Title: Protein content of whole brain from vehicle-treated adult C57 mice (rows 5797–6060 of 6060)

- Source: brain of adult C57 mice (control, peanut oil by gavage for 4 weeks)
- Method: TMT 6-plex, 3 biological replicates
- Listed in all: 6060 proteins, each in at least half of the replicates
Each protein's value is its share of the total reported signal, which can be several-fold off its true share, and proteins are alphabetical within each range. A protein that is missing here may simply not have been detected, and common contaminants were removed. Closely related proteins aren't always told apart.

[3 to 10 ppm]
Aar2 (Protein AAR2 homolog) [Q9D2V5]; Abca8b (ABC-type organic anion transporter ABCA8B) [Q8K440]; Abcc1 (Multidrug resistance-associated protein 1) [O35379]; Actr8 (Actin-related protein 8) [Q8R2S9]; Adgre5 (Adhesion G protein-coupled receptor E5) [Q9Z0M6]; Adora2a (Adenosine receptor A2a) [Q60613]; Aldh16a1 (Aldehyde dehydrogenase family 16 member A1) [Q571I9]; Aldh1l2 (Mitochondrial 10-formyltetrahydrofolate dehydrogenase) [Q8K009]; Ambp (Protein AMBP) [Q07456]; Aoc3 (Amine oxidase [copper-containing] 3) [O70423]; Arhgef10l (Rho guanine nucleotide exchange factor 10-like protein) [A2AWP8]; Arhgef28 (Rho guanine nucleotide exchange factor 28) [P97433]; Arhgef40 (Rho guanine nucleotide exchange factor 40) [Q3UPH7]; Arl2 (ADP-ribosylation factor-like protein 2) [Q9D0J4]; Arnt2 (Aryl hydrocarbon receptor nuclear translocator 2) [Q61324]; Asphd2 (Aspartate beta-hydroxylase domain-containing protein 2) [Q80VP9]; Atxn3 (Ataxin-3) [Q9CVD2]; Bbs1 (BBSome complex member BBS1) [Q3V3N7]; Bcar3 (Breast cancer anti-estrogen resistance protein 3 homolog) [Q9QZK2]; Bet1l (BET1-like protein) [O35153]; Bloc1s3 (Biogenesis of lysosome-related organelles complex 1 subunit 3) [Q5U5M8]; Bltp2 (Bridge-like lipid transfer protein family member 2) [Q5SYL3]; Bop1 (Ribosome biogenesis protein BOP1) [P97452]; Bscl2 (Seipin) [Q9Z2E9]; Ca10 (Carbonic anhydrase-related protein 10) [P61215]; Cables1/Cables2 (CDK5 and ABL1 enzyme substrate 1) [Q9ESJ1]; Carns1 (Carnosine synthase 1) [Q6ZPS2]; Caskin2 (Caskin-2) [Q8VHK1]; Cbln4 (Cerebellin-4) [Q8BME9].
Ccdc120 (Coiled-coil domain-containing protein 120) [A2AEV7]; Ccdc28b (Coiled-coil domain-containing protein 28B) [Q8CEG5]; Ccndbp1 (Cyclin-D1-binding protein 1) [Q3TVC7]; Ccp110 (Centriolar coiled-coil protein of 110 kDa) [Q7TSH4]; Cdan1 (Codanin-1) [Q8CC12]; Cdc123 (Translation initiation factor eIF2 assembly protein) [Q8CII2]; Celsr3 (Cadherin EGF LAG seven-pass G-type receptor 3) [Q91ZI0]; Cerk (Ceramide kinase) [Q8K4Q7]; Cfap74 (Cilia- and flagella-associated protein 74) [Q3UY96]; Chlsn (Cholesin) [Q9CXL3]; Clcn5 (H(+)/Cl(-) exchange transporter 5) [Q9WVD4]; Clip4 (CAP-Gly domain-containing linker protein 4) [Q8CI96]; Clp1 (Polyribonucleotide 5'-hydroxyl-kinase Clp1) [Q99LI9]; Cnnm4 (Metal transporter CNNM4) [Q69ZF7]; Cpn2 (Carboxypeptidase N subunit 2) [Q9DBB9]; Csnk1d (Casein kinase I isoform delta) [Q9DC28]; Ctdspl2 (CTD small phosphatase-like protein 2) [Q8BG15]; Cyb5r4 (Cytochrome b5 reductase 4) [Q3TDX8]; Cyp4f14 (Leukotriene-B4 omega-hydroxylase 3) [Q9EP75]; Cyp7b1 (Cytochrome P450 7B1) [Q60991]; Dapk1 (Death-associated protein kinase 1) [Q80YE7]; Dchs1 (Protocadherin-16) [E9PVD3]; Ddx50 (ATP-dependent RNA helicase DDX50) [Q99MJ9]; Def8 (Differentially expressed in FDCP 8) [Q99J78]; Dennd4c (DENN domain-containing protein 4C) [A6H8H2]; Dennd6a (Protein DENND6A) [Q8BH65]; Dhrs11 (Dehydrogenase/reductase SDR family member 11) [Q3U0B3]; Dipk1b (Divergent protein kinase domain 1B) [Q99ML4]; Dlc1 (Rho GTPase-activating protein 7) [Q9R0Z9].
Dock5 (Dedicator of cytokinesis protein 5) [B2RY04]; Dph1 (2-(3-amino-3-carboxypropyl)histidine synthase subunit 1) [Q5NCQ5]; Dstyk (Dual serine/threonine and tyrosine protein kinase) [Q6XUX1]; Dusp28 (Dual specificity phosphatase 28) [Q8BTR5]; Dync2i1 (Cytoplasmic dynein 2 intermediate chain 1) [Q8C761]; Echdc2 (Enoyl-CoA hydratase domain-containing protein 2, mitochondrial) [Q3TLP5]; Ednrb (Endothelin receptor type B) [P48302]; Eid2 (EP300-interacting inhibitor of differentiation 2) [Q6X7S9]; Eif2s3y (Eukaryotic translation initiation factor 2 subunit 3, Y-linked) [Q9Z0N2]; Emg1 (Ribosomal RNA small subunit methyltransferase NEP1) [O35130]; Emilin1 (EMILIN-1) [Q99K41]; Eml3 (Echinoderm microtubule-associated protein-like 3) [Q8VC03]; Enox2/Enox1 (Ecto-NOX disulfide-thiol exchanger 2) [Q8R0Z2]; Ep400 (E1A-binding protein p400) [Q8CHI8]; Ercc4 (DNA repair endonuclease XPF) [Q9QZD4]; Exosc5 (Exosome complex component RRP46) [Q9CRA8]; Faxc (Failed axon connections homolog) [Q3UMF9]; Fbxo38 (F-box only protein 38) [Q8BMI0]; Fcgr1 (High affinity immunoglobulin gamma Fc receptor I) [P26151]; Fcho1 (F-BAR domain only protein 1) [Q8K285]; Fgfr3 (Fibroblast growth factor receptor 3) [Q61851]; Fhod3 (FH1/FH2 domain-containing protein 3) [Q76LL6]; Flt1 (Vascular endothelial growth factor receptor 1) [P35969]; Frs3 (Fibroblast growth factor receptor substrate 3) [Q91WJ0]; Gbp2 (Guanylate-binding protein 2) [Q9Z0E6]; Git2 (ARF GTPase-activating protein GIT2) [Q9JLQ2]; Glra2/Glra4/Glra1/… (Glycine receptor subunit alpha-2) [Q7TNC8]; Gls2 (Glutaminase liver isoform, mitochondrial) [Q571F8]; Gne (Bifunctional UDP-N-acetylglucosamine 2-epimerase/N-acetylmannosamine kinase) [Q91WG8].
Golm1 (Golgi membrane protein 1) [Q91XA2]; Grid2ip (Delphilin) [Q0QWG9]; Gstt3 (Glutathione S-transferase theta-3) [Q99L20]; H6pd (GDH/6PGL endoplasmic bifunctional protein) [Q8CFX1]; Hif1an (Hypoxia-inducible factor 1-alpha inhibitor) [Q8BLR9]; Hk3 (Hexokinase-3) [Q3TRM8]; Ifit1 (Antiviral innate immune response effector IFIT1) [Q64282]; Ift80 (Intraflagellar transport protein 80 homolog) [Q8K057]; Igsf11 (Immunoglobulin superfamily member 11) [P0C673]; Ints11 (Integrator complex subunit 11) [Q9CWS4]; IntS13 (Integrator complex subunit 13) [Q8QZV7]; Ints2 (Integrator complex subunit 2) [Q80UK8]; Ints5 (Integrator complex subunit 5) [Q8CHT3]; Irs1 (Insulin receptor substrate 1) [P35569]; Itgb3 (Integrin beta-3) [O54890]; Itpr2 (Inositol 1,4,5-trisphosphate-gated calcium channel ITPR2) [Q9Z329]; Kat7 (Histone acetyltransferase KAT7) [Q5SVQ0]; Kbtbd4 (Kelch repeat and BTB domain-containing protein 4) [Q8R179]; Kcnh5 (Voltage-gated delayed rectifier potassium channel KCNH5) [Q920E3]; Kcnh7 (Voltage-gated inwardly rectifying potassium channel KCNH7) [Q9ER47]; Kcnj11 (ATP-sensitive inward rectifier potassium channel 11) [Q61743]; Kcnj9 (G protein-activated inward rectifier potassium channel 3) [P48543]; Kcnk1 (Potassium channel subfamily K member 1) [O08581]; Kcnmb4 (Calcium-activated potassium channel subunit beta-4) [Q9JIN6]; Kctd1 (BTB/POZ domain-containing protein KCTD1) [Q5M956]; Kctd3 (BTB/POZ domain-containing protein KCTD3) [Q8BFX3]; Ldb1 (LIM domain-binding protein 1) [P70662]; Ldlr (Low-density lipoprotein receptor) [P35951]; Lrch3 (DISP complex protein LRCH3) [Q8BVU0].
Lrp11 (Low-density lipoprotein receptor-related protein 11) [Q8CB67]; Lrrc4c (Leucine-rich repeat-containing protein 4C) [Q8C031]; Lsm8 (U6 snRNA-associated Sm-like protein LSm8) [Q6ZWM4]; Mad2l1 (Mitotic spindle assembly checkpoint protein MAD2A) [Q9Z1B5]; Mavs (Mitochondrial antiviral-signaling protein) [Q8VCF0]; Meak7 (MTOR-associated protein MEAK7) [Q8K0P3]; Micu2 (Calcium uptake protein 2, mitochondrial) [Q8CD10]; Mid1/Mid2 (E3 ubiquitin-protein ligase Midline-1) [O70583]; Mief2 (Mitochondrial dynamics protein MID49) [Q5NCS9]; Mkrn1/Mkrn3 (E3 ubiquitin-protein ligase makorin-1) [Q9QXP6]; Mllt11 (Protein AF1q) [P97783]; Mme (Neprilysin) [Q61391]; Mocs1 (Molybdenum cofactor biosynthesis protein 1) [Q5RKZ7]; Mrm1 (rRNA methyltransferase 1, mitochondrial) [Q99J25]; Mrpl15 (Large ribosomal subunit protein uL15m) [Q9CPR5]; Mrtfa (Myocardin-related transcription factor A) [Q8K4J6]; Mtg1 (Mitochondrial ribosome-associated GTPase 1) [Q8R2R6]; Mttp (Microsomal triglyceride transfer protein large subunit) [O08601]; Mustn1 (Musculoskeletal embryonic nuclear protein 1) [Q99JI1]; Mxra7 (Matrix-remodeling-associated protein 7) [Q9CZH7]; Myh7b/Myh7 (Myosin-7B) [A2AQP0]; Nes (Nestin) [Q6P5H2]; Nfat5 (Nuclear factor of activated T-cells 5) [Q9WV30]; Nhsl3 (NHS-like protein 3) [A2A7S8]; Nol4l (Nucleolar protein 4-like) [Q6DIB4]; Nradd (Death domain-containing membrane protein NRADD) [Q8CJ26]; Nup43 (Nucleoporin Nup43) [P59235]; Oxld1 (Oxidoreductase-like domain-containing protein 1) [Q9CR10]; Oxt (Oxytocin-neurophysin 1) [P35454].
P01747 (Ig heavy chain V region 36-65); Pagr1a (PAXIP1-associated glutamate-rich protein 1A) [Q99L02]; Pard6a (Partitioning defective 6 homolog alpha) [Q9Z101]; Pbx1 (Pre-B-cell leukemia transcription factor 1) [P41778]; Pcyt1a (Choline-phosphate cytidylyltransferase A) [P49586]; Pde11a (Dual 3',5'-cyclic-AMP and -GMP phosphodiesterase 11A) [P0C1Q2]; Pde7a (High affinity 3',5'-cyclic-AMP phosphodiesterase 7A) [P70453]; Pelp1 (Proline-, glutamic acid- and leucine-rich protein 1) [Q9DBD5]; Pgm5 (Phosphoglucomutase-like protein 5) [Q8BZF8]; Phactr4 (Phosphatase and actin regulator 4) [Q501J7]; Pid1 (PTB-containing, cubilin and LRP1-interacting protein) [Q3UBG2]; Pkn2 (Serine/threonine-protein kinase N2) [Q8BWW9]; Plek (Pleckstrin) [Q9JHK5]; Plpp6 (Polyisoprenoid diphosphate/phosphate phosphohydrolase PLPP6) [Q9D4F2]; Plscr4 (Phospholipid scramblase 4) [P58196]; Pmch (Pro-MCH) [P56942]; Podxl2 (Podocalyxin-like protein 2) [Q8CAE9]; Pofut1 (GDP-fucose protein O-fucosyltransferase 1) [Q91ZW2]; Polr1c (DNA-directed RNA polymerases I and III subunit RPAC1) [P52432]; Ppcdc (Phosphopantothenoylcysteine decarboxylase) [Q8BZB2]; Ppcs (Phosphopantothenate--cysteine ligase) [Q8VDG5]; Ppfibp1 (Liprin-beta-1) [Q8C8U0]; Ppp1r14c (Protein phosphatase 1 regulatory subunit 14C) [Q8R4S0]; Ppp1r3g (Protein phosphatase 1 regulatory subunit 3G) [Q9CW07]; Ppp1r8 (Nuclear inhibitor of protein phosphatase 1) [Q8R3G1]; Prcp (Lysosomal Pro-X carboxypeptidase) [Q7TMR0]; Prkch (Protein kinase C eta type) [P23298]; Prkd1/Prkd3 (Serine/threonine-protein kinase D1) [Q62101]; Prmt9 (Protein arginine N-methyltransferase 9) [Q3U3W5].
Pus1 (Pseudouridylate synthase 1 homolog) [Q9WU56]; Pxk (PX domain-containing protein kinase-like protein) [Q8BX57]; Pycard (Apoptosis-associated speck-like protein containing a CARD) [Q9EPB4]; Q8K039 (Uncharacterized protein KIAA1143 homolog); Rassf8 (Ras association domain-containing protein 8) [Q8CJ96]; Rbm27 (RNA-binding protein 27) [Q5SFM8]; Rbmx2 (RNA-binding motif protein, X-linked 2) [Q8R0F5]; Rex1bd (Required for excision 1-B domain-containing protein) [Q9CYZ6]; Rhbdf1 (Inactive rhomboid protein 1) [Q6PIX5]; Ring1 (E3 ubiquitin-protein ligase RING1) [O35730]; Ripor2 (Rho family-interacting cell polarization regulator 2) [Q80U16]; Rnf112 (RING finger protein 112) [Q96DY5]; Rora (Nuclear receptor ROR-alpha) [P51448]; Rpap1 (RNA polymerase II-associated protein 1) [Q80TE0]; Rpf2 (Ribosome production factor 2 homolog) [Q9JJ80]; Rpusd2 (Pseudouridylate synthase RPUSD2) [Q149F1]; S100a16 (Protein S100-A16) [Q9D708]; Samd4a (Protein Smaug homolog 1) [Q8CBY1]; Samd4b (Protein Smaug homolog 2) [Q80XS6]; Satb2 (DNA-binding protein SATB2) [Q8VI24]; Scaf8 (SR-related and CTD-associated factor 8) [Q6DID3]; Serhl (Serine hydrolase-like protein) [Q9EPB5]; Setd1a (Histone-lysine N-methyltransferase SETD1A) [E9PYH6]; Shc2/Shc1 (SHC-transforming protein 2) [Q8BMC3]; Slc18a3 (Vesicular acetylcholine transporter) [O35304]; Smarcd3 (SWI/SNF-related matrix-associated actin-dependent regulator of chromatin subfamily D member 3) [Q6P9Z1]; Smpd2 (Sphingomyelin phosphodiesterase 2) [O70572]; Snrpa1 (U2 small nuclear ribonucleoprotein A') [P57784]; Snx10 (Sorting nexin-10) [Q9CWT3].
Sod3 (Extracellular superoxide dismutase [Cu-Zn]) [O09164]; St8sia3 (Alpha-N-acetylneuraminate alpha-2,8-sialyltransferase ST8SIA3) [Q64689]; Szt2 (KICSTOR complex protein SZT2) [A2A9C3]; Tada3 (Transcriptional adapter 3) [Q8R0L9]; Taf12 (Transcription initiation factor TFIID subunit 12) [Q8VE65]; Tasor (Protein TASOR) [Q69ZR9]; Tbc1d22a (TBC1 domain family member 22A) [Q8R5A6]; TCAIM (T-cell activation inhibitor, mitochondrial) [Q66JZ4]; Thbs4/Thbs3 (Thrombospondin-4) [Q9Z1T2]; Thoc3 (THO complex subunit 3) [Q8VE80]; Tmem121b (Transmembrane protein 121B) [Q99MX7]; Tmem132c (Transmembrane protein 132C) [Q8CEF9]; Tmem59 (Transmembrane protein 59) [Q9QY73]; Tpmt (Thiopurine S-methyltransferase) [O55060]; Tprn (Taperin) [A2AI08]; Trim56 (E3 ubiquitin-protein ligase TRIM56) [Q80VI1]; Trmt1 (tRNA (guanine(26)-N(2))-dimethyltransferase) [Q3TX08]; Ttc8 (Tetratricopeptide repeat protein 8) [Q8VD72]; Tubgcp4 (Gamma-tubulin complex component 4) [Q9D4F8]; Tulp3 (Tubby-related protein 3) [O88413]; Ugdh (UDP-glucose 6-dehydrogenase) [O70475]; Unc45a (Protein unc-45 homolog A) [Q99KD5]; Urm1 (Ubiquitin-related modifier 1) [Q9D2P4]; Utp6 (U3 small nucleolar RNA-associated protein 6 homolog) [Q8VCY6]; Vcpkmt (Protein N-lysine methyltransferase METTL21D) [Q8C436]; Washc3 (WASH complex subunit 3) [Q9CR27]; Wdr12 (Ribosome biogenesis protein WDR12) [Q9JJA4]; Wdr70 (WD repeat-containing protein 70) [Q3TWF6]; Wdtc1 (WD and tetratricopeptide repeats protein 1) [Q80ZK9].
Wls (Protein wntless homolog) [Q6DID7]; Xiap (E3 ubiquitin-protein ligase XIAP) [Q60989]; Xpo6 (Exportin-6) [Q924Z6]; Xrcc5 (X-ray repair cross-complementing protein 5) [P27641]; Zdhhc20 (Palmitoyltransferase ZDHHC20) [Q5Y5T1]; Zeb2 (Zinc finger E-box-binding homeobox 2) [Q9R0G7]; Zfand2b (AN1-type zinc finger protein 2B) [Q91X58]; Zfpl1 (Zinc finger protein-like 1) [Q9DB43]; Zfyve16 (Zinc finger FYVE domain-containing protein 16) [Q80U44]; Znf280d/Znf280c (Zinc finger protein 280D) [Q68FE8]; Znf830 (Zinc finger protein 830) [Q8R1N0]; Zrsr2 (U2 small nuclear ribonucleoprotein auxiliary factor 35 kDa subunit-related protein 2) [Q62377]; Zswim8 (Zinc finger SWIM domain-containing protein 8) [Q3UHH1].

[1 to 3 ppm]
Adpgk (ADP-dependent glucokinase) [Q8VDL4]; Asphd1 (Aspartate beta-hydroxylase domain-containing protein 1) [Q2TA57]; Cfap298 (Cilia- and flagella-associated protein 298) [Q8BL95]; Fam241b (Protein FAM241B) [Q9D882]; Fgf13 (Fibroblast growth factor 13) [P70377]; Galt (Galactose-1-phosphate uridylyltransferase) [Q03249]; Kdm5a (Lysine-specific demethylase 5A) [Q3UXZ9]; Klhl29 (Kelch-like protein 29) [Q80T74]; Lrrtm2 (Leucine-rich repeat transmembrane neuronal protein 2) [Q8BGA3]; Nphp4 (Nephrocystin-4) [P59240]; Parg (Poly(ADP-ribose) glycohydrolase) [O88622]; Pde5a (cGMP-specific 3',5'-cyclic phosphodiesterase) [Q8CG03]; Pnisr (Arginine/serine-rich protein PNISR) [A2AJT4]; Pwwp3a (PWWP domain-containing DNA repair factor 3A) [Q6DID5]; Stk38 (Serine/threonine-protein kinase 38) [Q91VJ4]; Tlcd4 (TLC domain-containing protein 4) [Q8CGF5]; Ttbk2 (Tau-tubulin kinase 2) [Q3UVR3].
Ufsp1 (Ufm1-specific protease 1) [Q9CZP0]; Virma (Protein virilizer homolog) [A2AIV2].